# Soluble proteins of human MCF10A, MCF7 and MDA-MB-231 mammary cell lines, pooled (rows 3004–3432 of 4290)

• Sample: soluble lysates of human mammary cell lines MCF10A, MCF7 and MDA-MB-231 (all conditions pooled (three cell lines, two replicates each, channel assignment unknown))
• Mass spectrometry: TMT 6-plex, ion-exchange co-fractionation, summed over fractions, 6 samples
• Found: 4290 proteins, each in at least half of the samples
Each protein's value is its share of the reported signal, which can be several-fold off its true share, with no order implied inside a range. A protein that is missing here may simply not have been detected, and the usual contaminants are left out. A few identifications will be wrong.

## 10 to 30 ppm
AP-4 complex subunit epsilon-1 (AP4E1); Cotranscriptional regulator ARB2A (ARB2A); ADP-ribosylation factor 6 (ARF6); B-cell CLL/lymphoma 7 protein family member A (BCL7A); BRCA1-associated protein (BRAP); Calcium-dependent secretion activator 2 (CADPS2); CGG triplet repeat-binding protein 1 (CGGBP1); Rab proteins geranylgeranyltransferase component A 2 (CHML); Protein CMSS1 (CMSS1); CCR4-NOT transcription complex subunit 2 (CNOT2); Protein canopy homolog 4 (CNPY4); COP9 signalosome complex subunit 7a (COPS7A); Probable ATP-dependent RNA helicase DHX40 (DHX40); DnaJ homolog subfamily A member 3, mitochondrial (DNAJA3); EH domain-containing protein 3 (EHD3); Nucleoside diphosphate phosphatase ENTPD5 (ENTPD5); Gastrotropin (FABP6); Protein FAM98A (FAM98A); Phenylalanine--tRNA ligase, mitochondrial (FARS2); F-box only protein 7 (FBXO7); L-fucose kinase (FCSK); Ketosamine-3-kinase (FN3KRP); ARF GTPase-activating protein GIT1 (GIT1); Guanine nucleotide-binding protein subunit alpha-11 (GNA11); Grainyhead-like protein 1 homolog (GRHL1); Interferon-induced protein with tetratricopeptide repeats 3 (IFIT3).
Involucrin (IVL); Jupiter microtubule associated homolog 1 (JPT1); Katanin p60 ATPase-containing subunit A-like 1 (KATNAL1); Kinesin-like protein KIF2C (KIF2C); DNA/RNA-binding protein KIN17 (KIN); GTPase KRas (KRAS); Protein KTI12 homolog (KTI12); Galectin-8 (LGALS8); Lethal(2) giant larvae protein homolog 1 (LLGL1); Leucine-rich repeat and WD repeat-containing protein 1 (LRWD1); U6 snRNA-associated Sm-like protein LSm5 (LSM5); LYR motif-containing protein 2 (LYRM2); Magnesium-dependent phosphatase 1 (MDP1); Mediator of RNA polymerase II transcription subunit 20 (MED20); tRNA N(3)-cytidine methyltransferase METTL2A (METTL2A); Misshapen-like kinase 1 (MINK1); Matrix metalloproteinase-14 (MMP14); Myeloid differentiation primary response protein MyD88 (MYD88); Myosin light chain kinase, smooth muscle (MYLK); N-terminal EF-hand calcium-binding protein 1 (NECAB1); MKI67 FHA domain-interacting nucleolar phosphoprotein (NIFK); Deaminated glutathione amidase (NIT1); NF-kappa-B-repressing factor (NKRF); Nuclear speckle splicing regulatory protein 1 (NSRP1); Origin recognition complex subunit 4 (ORC4); Protein kinase C and casein kinase substrate in neurons protein 1 (PACSIN1).
Platelet-activating factor acetylhydrolase IB subunit alpha1 (PAFAH1B3); PAX-interacting protein 1 (PAXIP1); Pterin-4-alpha-carbinolamine dehydratase (PCBD1); Pre-mRNA cleavage complex 2 protein Pcf11 (PCF11); Phosphatidylinositol 5-phosphate 4-kinase type-2 beta (PIP4K2B); Polypyrimidine tract-binding protein 2 (PTBP2); Protein tyrosine phosphatase type IVA 2 (PTP4A2/PTP4A1); 6-pyruvoyl tetrahydrobiopterin synthase (PTS); Apoptosis-associated speck-like protein containing a CARD (PYCARD); Ral GTPase-activating protein subunit alpha-1 (RALGAPA1); Ran-binding protein 9 (RANBP9); REST corepressor 3 (RCOR3); Putative RNA polymerase II subunit B1 CTD phosphatase RPAP2 (RPAP2); Large ribosomal subunit protein eL24 (RPL24); Ras-related protein R-Ras2 (RRAS2); RWD domain-containing protein 4 (RWDD4); Succinate dehydrogenase [ubiquinone] iron-sulfur subunit, mitochondrial (SDHB); Serpin B8 (SERPINB8); Neuroserpin (SERPINI1); Pre-mRNA-splicing factor SLU7 (SLU7); Vinexin (SORBS3); Cytospin-B (SPECC1); Serine racemase (SRR); Serine/threonine-protein kinase 17A (STK17A); FAST kinase domain-containing protein 4 (TBRG4); U6 snRNA (guanine-N(2))-methyltransferase THUMPD2 (THUMPD2).
TATA element modulatory factor (TMF1); Torsin-1A (TOR1A); Apoptosis-stimulating of p53 protein 2 (TP53BP2); Trafficking protein particle complex subunit 4 (TRAPPC4); Trafficking protein particle complex subunit 9 (TRAPPC9); tRNA selenocysteine 1-associated protein 1 (TRNAU1AP); Uveal autoantigen with coiled-coil domains and ankyrin repeats (UACA); Valine--tRNA ligase, mitochondrial (VARS2); Protein virilizer homolog (VIRMA); Intermembrane lipid transfer protein VPS13C (VPS13C); Vacuolar protein sorting-associated protein 18 homolog (VPS18); Vacuolar protein sorting-associated protein 28 homolog (VPS28); Zinc finger CCCH domain-containing protein 8 (ZC3H8); Zinc finger MIZ domain-containing protein 2 (ZMIZ2).

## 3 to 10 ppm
Putative protein-lysine deacylase ABHD14B (ABHD14B); Tyrosine-protein kinase ABL1 (ABL1); Actin-binding LIM protein 1 (ABLIM1); Adenosine deaminase (ADA); Disintegrin and metalloproteinase domain-containing protein 10 (ADAM10); tRNA-specific adenosine deaminase 1 (ADAT1); Adenylosuccinate synthetase isozyme 1 (ADSS1); Allograft inflammatory factor 1-like (AIF1L); A-kinase anchor protein 9 (AKAP9); Aldo-keto reductase family 1 member D1 (AKR1D1); UDP-N-acetylglucosamine transferase subunit ALG13 (ALG13); N-acetylglucosamine-6-phosphate deacetylase (AMDHD2); Ankyrin repeat domain-containing protein 50 (ANKRD50); Ankyrin repeat and SAM domain-containing protein 1A (ANKS1A); Amyloid beta precursor like protein 2 (APLP2); RNA helicase aquarius (AQR); AT-rich interactive domain-containing protein 1B (ARID1B); AT-rich interactive domain-containing protein 2 (ARID2); AT-rich interactive domain-containing protein 3A (ARID3A); Protein ARK2N (ARK2N); Beta-arrestin-2 (ARRB2); Alpha-tubulin N-acetyltransferase 1 (ATAT1); Cyclic AMP-dependent transcription factor ATF-2 (ATF2); Activating transcription factor 7-interacting protein 1 (ATF7IP); Cysteine protease ATG4A (ATG4A); V-type proton ATPase subunit D (ATP6V1D); ATP synthase mitochondrial F1 complex assembly factor 2 (ATPAF2); Breast cancer anti-estrogen resistance protein 1 (BCAR1).
2-oxoisovalerate dehydrogenase subunit alpha, mitochondrial (BCKDHA); 2-oxoisovalerate dehydrogenase subunit beta, mitochondrial (BCKDHB); BMP-2-inducible protein kinase (BMP2K); Carbonic anhydrase 5B, mitochondrial (CA5B); Calcium-binding protein 39-like (CAB39L); Calcium/calmodulin-dependent protein kinase type II subunit gamma (CAMK2G/CAMK2A/CAMK2D/…); Calmodulin-regulated spectrin-associated protein 3 (CAMSAP3); Carnosine N-methyltransferase (CARNMT1); Cytosolic arginine sensor for mTORC1 subunit 2 (CASTOR2); CD2 antigen cytoplasmic tail-binding protein 2 (CD2BP2); Translation initiation factor eIF2 assembly protein (CDC123); Cell division cycle protein 23 homolog (CDC23); Serine/threonine-protein kinase MRCK gamma (CDC42BPG); Cyclin-dependent kinase 16 (CDK16/CDK17); Charged multivesicular body protein 4c (CHMP4C); CLIP-associating protein 1 (CLASP1); Bis(monoacylglycero)phosphate synthase CLN5 (CLN5); CCR4-NOT transcription complex subunit 10 (CNOT10); Collagen alpha-1(IV) chain (COL4A1); Collagen alpha-1(VI) chain (COL6A1); COMM domain-containing protein 2 (COMMD2); COP9 signalosome complex subunit 7b (COPS7B); Ceruloplasmin (CP); Carboxypeptidase A4 (CPA4); Carnitine O-palmitoyltransferase 2, mitochondrial (CPT2); Casein kinase II subunit beta (CSNK2B); Cysteine and glycine-rich protein 2 (CSRP2); Cystatin-SN (CST1/CST2/CST4).
Cystatin-C (CST3); Catenin delta-1 (CTNND1); D-2-hydroxyglutarate dehydrogenase, mitochondrial (D2HGDH); Death-associated protein 1 (DAP); Discoidin, CUB and LCCL domain-containing protein 2 (DCBLD2); Deoxycytidine kinase (DCK); D-dopachrome decarboxylase (DDT); Probable ATP-dependent RNA helicase DDX10 (DDX10); ATP-dependent RNA helicase DDX24 (DDX24); DEP domain-containing mTOR-interacting protein (DEPTOR); D-glutamate cyclase, mitochondrial (DGLUCY); Deoxyhypusine synthase (DHPS); Dehydrogenase/reductase SDR family member 11 (DHRS11); Disks large homolog 3 (DLG3); DNA methyltransferase 1-associated protein 1 (DMAP1); DnaJ homolog subfamily C member 21 (DNAJC21); Deoxyribonuclease-1-like 2 (DNASE1L2); Deoxynucleotidyltransferase terminal-interacting protein 1 (DNTTIP1); Dedicator of cytokinesis protein 1 (DOCK1); Dedicator of cytokinesis protein 7 (DOCK7); 2-(3-amino-3-carboxypropyl)histidine synthase subunit 1 (DPH1); 2-(3-amino-3-carboxypropyl)histidine synthase subunit 2 (DPH2); Diphthine--ammonia ligase (DPH6); Dipeptidyl peptidase 8 (DPP8); Segment polarity protein dishevelled homolog DVL-2 (DVL2); Enhancer of mRNA-decapping protein 3 (EDC3); EEF1A lysine methyltransferase 2 (EEF1AKMT2); Eukaryotic elongation factor 2 kinase (EEF2K).
Histone-lysine N-methyltransferase EHMT2 (EHMT2); Elongator complex protein 3 (ELP3); Elongator complex protein 4 (ELP4); Endonuclease V (ENDOV); Mitochondrial enolase superfamily member 1 (ENOSF1); Protein 4.1 (EPB41); Epithelial cell adhesion molecule (EPCAM); Ephrin type-A receptor 2 (EPHA2); Epidermal growth factor receptor substrate 15 (EPS15); Receptor tyrosine-protein kinase erbB-3 (ERBB3); DNA repair endonuclease XPF (ERCC4); Exosome complex component RRP41 (EXOSC4); FAS-associated death domain protein (FADD); FERM, ARHGEF and pleckstrin domain-containing protein 1 (FARP1); Filamin-binding LIM protein 1 (FBLIM1); F-box only protein 22 (FBXO22); Tyrosine-protein kinase Fer (FER); Four and a half LIM domains protein 3 (FHL3); Acidic fibroblast growth factor intracellular-binding protein (FIBP); Peptidyl-prolyl cis-trans isomerase FKBP8 (FKBP8); Formin-binding protein 4 (FNBP4); Focadhesin (FOCAD); Fos-related antigen 2 (FOSL2); Forkhead box protein K2 (FOXK2); FYVE and coiled-coil domain-containing protein 1 (FYCO1); Neutral alpha-glucosidase C (GANC); ADP-ribosylation factor-binding protein GGA2 (GGA2); ADP-ribosylation factor-binding protein GGA3 (GGA3).
DNA replication complex GINS protein PSF1 (GINS1); ARF GTPase-activating protein GIT2 (GIT2); Glucocorticoid modulatory element-binding protein 2 (GMEB2); Guanine nucleotide-binding protein subunit alpha-13 (GNA13); Guanine nucleotide-binding protein subunit beta-like protein 1 (GNB1L); Gasdermin-D (GSDMD); Gasdermin-E (GSDME); Glutathione S-transferase theta-2B (GSTT2B/GSTT2); Transcription initiation factor IIA subunit 1 (GTF2A1); General transcription factor 3C polypeptide 1 (GTF3C1); General transcription factor 3C polypeptide 5 (GTF3C5); Histone H2A.V (H2AZ2/H2AZ1); HAUS augmin-like complex subunit 8 (HAUS8); Adenosine 5'-monophosphoramidase HINT2 (HINT2); Helicase-like transcription factor (HLTF); SWI/SNF-related matrix-associated actin-dependent regulator of chromatin subfamily E member 1-related (HMG20B); (3R)-3-hydroxyacyl-CoA dehydrogenase (HSD17B8); Antiviral innate immune response effector IFIT1 (IFIT1); Insulin-like growth factor 1 receptor (IGF1R); Inhibitor of nuclear factor kappa-B kinase subunit beta (IKBKB); Inverted formin-2 (INF2); Inhibitor of growth protein 1 (ING1); Type II inositol 1,4,5-trisphosphate 5-phosphatase (INPP5B); Importin-11 (IPO11); Iron-sulfur cluster assembly enzyme ISCU (ISCU); Ketohexokinase (KHK); Kinesin-like protein KIF16B (KIF16B); Kinesin-like protein KIFC1 (KIFC1).
Kinetochore-associated protein 1 (KNTC1); La-related protein 4B (LARP4B); Inner nuclear membrane protein Man1 (LEMD3); Galectin-3 (LGALS3); LIM domain-containing protein 1 (LIMD1); LIM domain-containing protein 2 (LIMD2); Protein LRATD2 (LRATD2); LYR motif-containing protein 1 (LYRM1); Microtubule-associated protein 2 (MAP2); Mitogen-activated protein kinase kinase kinase 7 (MAP3K7); Microtubule-associated serine/threonine-protein kinase 4 (MAST4); Mediator of DNA damage checkpoint protein 1 (MDC1); [F-actin]-monooxygenase MICAL3 (MICAL3); DNA mismatch repair protein Mlh1 (MLH1); Meiotic nuclear division protein 1 homolog (MND1); MOB kinase activator 3A (MOB3A); Molybdopterin synthase catalytic subunit (MOCS2); MORC family CW-type zinc finger protein 3 (MORC3); MAGUK p55 subfamily member 7 (MPP7); Myosin phosphatase Rho-interacting protein (MPRIP); C-type mannose receptor 2 (MRC2); rRNA methyltransferase 3, mitochondrial (MRM3); Large ribosomal subunit protein uL11m (MRPL11); Large ribosomal subunit protein mL46 (MRPL46); Large ribosomal subunit protein mL55 (MRPL55); Small ribosomal subunit protein uS2m (MRPS2); Phosphatidylinositol-3,5-bisphosphate 3-phosphatase MTMR6 (MTMR6); Serine/threonine-protein kinase mTOR (MTOR).
Peptide chain release factor 1-like, mitochondrial (MTRF1L); Unconventional myosin-XVIIIb (MYO18B); Mitotic-spindle organizing protein 2A (MZT2A/MZT2B); N-alpha-acetyltransferase 20 (NAA20); N-alpha-acetyltransferase 35, NatC auxiliary subunit (NAA35); NCK-interacting protein with SH3 domain (NCKIPSD); Protein arginine methyltransferase NDUFAF7, mitochondrial (NDUFAF7); NADH dehydrogenase [ubiquinone] iron-sulfur protein 2, mitochondrial (NDUFS2); NADH dehydrogenase [ubiquinone] iron-sulfur protein 4, mitochondrial (NDUFS4); Nuclear factor 1 A-type (NFIA); Nuclear transcription factor Y subunit alpha (NFYA); Notchless protein homolog 1 (NLE1); NmrA-like family domain-containing protein 1 (NMRAL1); Nucleolar protein 14 (NOP14); Ribosyldihydronicotinamide dehydrogenase [quinone] (NQO2); 7-methylguanosine phosphate-specific 5'-nucleotidase (NT5C3B); Cytosolic Fe-S cluster assembly factor NUBP2 (NUBP2); Nucleobindin-2 (NUCB2); Nucleotide triphosphate diphosphatase NUDT15 (NUDT15); Nuclear pore complex protein Nup107 (NUP107); Nuclear pore complex protein Nup155 (NUP155); Nucleoporin Nup43 (NUP43); Nucleoporin p58/p45 (NUP58); Nuclear pore glycoprotein p62 (NUP62); Nucleoredoxin (NXN); 5-oxoprolinase (OPLAH); Pantothenate kinase 3 (PANK3); Partitioning defective 3 homolog (PARD3).
InaD-like protein (PATJ); Protein PAXX (PAXX); Protein polybromo-1 (PBRM1); PCI domain-containing protein 2 (PCID2); Programmed cell death protein 6 (PDCD6); Phosducin-like protein (PDCL); Sister chromatid cohesion protein PDS5 homolog B (PDS5B); Chronophin (PDXP); Pescadillo homolog (PES1); 6-phosphofructo-2-kinase/fructose-2,6-bisphosphatase 2 (PFKFB2); Phosphorylase b kinase regulatory subunit alpha, liver isoform (PHKA2); Phosphatidylinositol 4-kinase beta (PI4KB); Phosphatidylinositol 3-kinase catalytic subunit type 3 (PIK3C3); 5'-3' exonuclease PLD3 (PLD3); Pleckstrin homology domain-containing family A member 5 (PLEKHA5); Phosphomannomutase 1 (PMM1); DNA-directed RNA polymerase I subunit RPA43 (POLR1F); Nuclear envelope pore membrane protein POM 121C (POM121C/POM121/POM121B); RING-type E3 ubiquitin-protein ligase PPIL2 (PPIL2); Protein phosphatase 1B (PPM1B); Protein phosphatase 1 regulatory subunit 3D (PPP1R3D); 5'-AMP-activated protein kinase subunit gamma-1 (PRKAG1); Interferon-inducible double-stranded RNA-dependent protein kinase activator A (PRKRA); Phosphoribosyltransferase domain-containing protein 1 (PRTFDC1); Proteasome subunit beta type-10 (PSMB10); Phosphatidylinositol 3,4,5-trisphosphate 3-phosphatase and dual-specificity protein phosphatase PTEN (PTEN); Pumilio homolog 1 (PUM1); Periodic tryptophan protein 1 homolog (PWP1).
Pyrroline-5-carboxylate reductase 1, mitochondrial (PYCR1); Pyrroline-5-carboxylate reductase 2 (PYCR2); Nicotinate-nucleotide pyrophosphorylase [carboxylating] (QPRT); Queuine tRNA-ribosyltransferase accessory subunit 2 (QTRT2); Rab11 family-interacting protein 5 (RAB11FIP5); Ras-related protein Rab-22A (RAB22A); Ras-related protein Rab-25 (RAB25); Ras-related protein Rab-5B (RAB5B); Ras-related protein Rab-9A (RAB9A/RAB9B); Rab-like protein 2B (RABL2B/RABL2A); RNA-binding protein 15 (RBM15); Retinoid-binding protein 7 (RBP7); Roquin-1 (RC3H1); Replication factor C subunit 1 (RFC1); Rho-related GTP-binding protein RhoC (RHOC); Chaperone Ric-8A (RIC8A); Antiviral innate immune response receptor RIG-I (RIGI); Ribosomal oxygenase 2 (RIOX2); RNA ligase 1 (RLIG1); E3 ubiquitin-protein ligase RNF169 (RNF169); Ribosomal protein uL24-like (RPL26L1/RPL26); Large ribosomal subunit protein eL38 (RPL38); Small ribosomal subunit protein uS12 (RPS23); Small ribosomal subunit protein eS6 (RPS6); Ras-related protein R-Ras (RRAS); U3 small nucleolar RNA-interacting protein 2 (RRP9); Protein SAAL1 (SAAL1); Spindle assembly abnormal protein 6 homolog (SASS6).
Myotubularin-related protein 13 (SBF2); Splicing factor, arginine/serine-rich 19 (SCAF1); Syntenin-2 (SDCBP2); Succinate dehydrogenase assembly factor 4, mitochondrial (SDHAF4); Selenoprotein W (SELENOW); Semaphorin-4B (SEMA4B); Sentrin-specific protease 8 (SENP8); Secretion-regulating guanine nucleotide exchange factor (SERGEF); Serpin B13 (SERPINB13); SHC SH2 domain-binding protein 1 (SHCBP1); Sedoheptulokinase (SHPK); Antileukoproteinase (SLPI); Mothers against decapentaplegic homolog 3 (SMAD3); Serine/threonine-protein kinase SMG1 (SMG1); Nonsense-mediated mRNA decay factor SMG7 (SMG7); Smoothelin (SMTN); Alpha-synuclein (SNCA); Sorting nexin-9 (SNX9); Msx2-interacting protein (SPEN); Spindlin-1 (SPIN1/SPIN3); Kunitz-type protease inhibitor 1 (SPINT1); Sequestosome-1 (SQSTM1); Proto-oncogene tyrosine-protein kinase Src (SRC); Serum response factor-binding protein 1 (SRFBP1); Signal recognition particle subunit SRP72 (SRP72); Stromal interaction molecule 1 (STIM1); Serine/threonine-protein kinase 38-like (STK38L); Striatin-interacting protein 1 (STRIP1).
Syntaxin-12 (STX12); Small vasohibin-binding protein (SVBP); Supervillin (SVIL); Synaptojanin-2 (SYNJ2); Synergin gamma (SYNRG); Protein TANC2 (TANC2); Deoxyribonuclease TATDN3 (TATDN3); TBC1 domain family member 15 (TBC1D15); TBC1 domain family member 2A (TBC1D2); TBC1 domain family member 4 (TBC1D4); TBC1 domain family member 9B (TBC1D9B); TBC domain-containing protein kinase-like protein (TBCK); Ribosome quality control complex subunit TCF25 (TCF25); Tudor domain-containing protein 7 (TDRD7); Translation machinery-associated protein 16 (TMA16); Trinucleotide repeat-containing gene 18 protein (TNRC18); Toll-interacting protein (TOLLIP); Torsin-1A-interacting protein 1 (TOR1AIP1); TOX high mobility group box family member 3 (TOX3/TOX4/TOX2/…); TRAF-type zinc finger domain-containing protein 1 (TRAFD1); Trafficking protein particle complex subunit 10 (TRAPPC10); Activating signal cointegrator 1 (TRIP4); tRNA dimethylallyltransferase (TRIT1); tRNA (guanine(10)-N(2))-methyltransferase TRMT11 (TRMT11); tRNA:m(4)X modification enzyme TRM13 homolog (TRMT13); TSC22 domain family protein 4 (TSC22D4); Testis-specific Y-encoded-like protein 5 (TSPYL5); Tetratricopeptide repeat protein 9A (TTC9).
Dual specificity protein kinase TTK (TTK); Thioredoxin-like protein 4B (TXNL4B); Ubiquitin-like modifier-activating enzyme 7 (UBA7); Ubiquitin-associated protein 2 (UBAP2); Ubiquitin-conjugating enzyme E2 E3 (UBE2E3); Ubiquitin-conjugating enzyme E2 G1 (UBE2G1); Protein unc-119 homolog B (UNC119B); U3 small nucleolar RNA-associated protein 25 homolog (UTP25); Spermatogenesis-defective protein 39 homolog (VIPAS39); Vacuolar protein sorting-associated protein 37A (VPS37A); Vacuolar protein sorting-associated protein 52 homolog (VPS52); Vacuolar protein sorting-associated protein 8 homolog (VPS8); V-set and transmembrane domain-containing protein 2-like protein (VSTM2L); Tryptophan--tRNA ligase, mitochondrial (WARS2); pre-mRNA 3' end processing protein WDR33 (WDR33); WD repeat, SAM and U-box domain-containing protein 1 (WDSUB1); WD repeat domain phosphoinositide-interacting protein 2 (WIPI2); Protein Wiz (WIZ); Zinc finger and BTB domain-containing protein 7B (ZBTB7B); Zinc finger CCCH-type antiviral protein 1-like (ZC3HAV1L); Zinc finger C3HC-type protein 1 (ZC3HC1); AN1-type zinc finger protein 3 (ZFAND3); Zinc finger FYVE domain-containing protein 1 (ZFYVE1); Zinc finger FYVE domain-containing protein 9 (ZFYVE9); Zinc fingers and homeoboxes protein 2 (ZHX2); Zinc fingers and homeoboxes protein 3 (ZHX3); Zinc finger MYM-type protein 3 (ZMYM3); Zinc finger protein 24 (ZNF24).
Zinc finger ZZ-type and EF-hand domain-containing protein 1 (ZZEF1).